## sumo2 Small ubiquitin-related modifier 2, Danio rerio

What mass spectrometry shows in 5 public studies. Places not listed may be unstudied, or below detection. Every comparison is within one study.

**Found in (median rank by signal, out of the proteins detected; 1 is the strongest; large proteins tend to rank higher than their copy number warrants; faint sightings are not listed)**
- larval trunk [rank 910 of 5700 (1 study)]
- brain [rank 480 of 800 (1 study)]
- embryo [rank 1700 of 5700 (2 studies, 1100 to 2300)]
- larva [rank 4000 of 6000 (1 study)]